## RTG2 (Retrograde regulation protein 2) in Saccharomyces cerevisiae [P32608]

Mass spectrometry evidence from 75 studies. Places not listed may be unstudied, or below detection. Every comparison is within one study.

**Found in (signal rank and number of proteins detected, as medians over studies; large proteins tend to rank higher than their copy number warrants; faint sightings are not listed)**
cultured cells | #1000 of 3300 (70 studies, middle half 890 to 1300)
meiotic cells | #1100 of 2600 (1 study)

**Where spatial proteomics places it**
cytosol | yeast cells

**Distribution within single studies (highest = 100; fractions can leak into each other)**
fractions of cultured cells: cytosol 100, 1,000 g pellet 38, 78,000 g pellet 37, 24,000 g pellet 36, down to 6,000 g pellet 30

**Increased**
37 °C for 60 min vs 25 °C, Hsf1-depleted Msn2/4-deleted cells, in Saccharomyces cerevisiae cells: 1.8× (n=3)
Hsf1 depletion with Msn2/Msn4 deletion vs wild type, at 37 °C for 60 min, in Saccharomyces cerevisiae cells: 1.8× (n=3)
37 °C vs 23 °C in wild type, in mitochondria isolated from Saccharomyces cerevisiae YPH499 cells: 1.5× (n=4)

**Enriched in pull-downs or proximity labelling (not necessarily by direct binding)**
TurboID-HA-Emc6 streptavidin pull-down vs TurboID-HA-Sbh1 control, in streptavidin pull-downs from Saccharomyces cerevisiae cells expressing TurboID-HA-tagged proteins and grown with biotin: 23× (n=3)

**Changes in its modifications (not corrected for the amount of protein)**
S515 phosphorylation (P32608): nitrogen starvation vs exponential growth, wild type, in Saccharomyces cerevisiae wild-type cells grown in synthetic dextrose complete medium: 2.4× higher (n=6)
T11 phosphorylation (P32608): nitrogen starvation vs exponential growth, wild type, in Saccharomyces cerevisiae wild-type cells grown in synthetic dextrose complete medium: 1.5× higher (n=6)